## Proteasome activator complex subunit 2 (Psme2), Cricetulus griseus

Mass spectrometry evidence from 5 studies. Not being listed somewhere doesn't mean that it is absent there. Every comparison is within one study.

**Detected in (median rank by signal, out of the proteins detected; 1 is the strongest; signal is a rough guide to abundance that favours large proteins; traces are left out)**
- CHO cells — rank 240 of 1100 (1 study)
- CHO-K1 cells — rank 1000 of 4400 (3 studies, 380 to 1200)
- CHO-K1GS cells — rank 1700 of 4700 (1 study)

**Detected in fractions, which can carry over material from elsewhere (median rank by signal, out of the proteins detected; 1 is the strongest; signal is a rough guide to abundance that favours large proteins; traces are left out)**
- CHO cells, culture medium — rank 310 of 1400 (1 study)